## Neurospora crassa Alpha-1,4 glucan phosphorylase (NCU07027) [Q7S9A9]

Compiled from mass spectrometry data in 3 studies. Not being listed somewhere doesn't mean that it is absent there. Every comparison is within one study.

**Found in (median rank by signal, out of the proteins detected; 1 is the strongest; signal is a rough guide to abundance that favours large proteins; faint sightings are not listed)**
* conidia	#29 of 3600 (1 study)
* mycelium	#66 of 3600 (1 study)
* cultured cells	#370 of 3200 (2 studies, 62 to 670)